**Equus caballus EHD3 EH domain containing 3 [ENSECAP00000012974]**

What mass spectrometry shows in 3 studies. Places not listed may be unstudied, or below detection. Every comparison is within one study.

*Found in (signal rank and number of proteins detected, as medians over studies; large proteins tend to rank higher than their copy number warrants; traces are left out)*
right ventricle [no. 500 of 4600 (1 study)]
left ventricle [no. 530 of 4500 (1 study)]
right atrium [no. 550 of 4800 (1 study)]
left atrium [no. 540 of 4500 (1 study)]
superficial digital flexor tendon [no. 570 of 4600 (1 study)]
common digital extensor tendon [no. 530 of 3800 (1 study)]
deep digital flexor tendon [no. 540 of 3900 (1 study)]
articular cartilage [no. 1000 of 3000 (1 study)]